## LOC100799926, Dihydrolipoamide acetyltransferase component of pyruvate dehydrogenase complex, Glycine max

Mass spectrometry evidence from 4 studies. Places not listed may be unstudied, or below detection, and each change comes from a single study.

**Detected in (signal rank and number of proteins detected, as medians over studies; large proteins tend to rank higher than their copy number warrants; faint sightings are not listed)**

root | #1600 of 5500 (1 study)
radicle | #1200 of 3100 (1 study)
alternative protein food | #2000 of 4300 (1 study)
seed | #1800 of 3500 (1 study)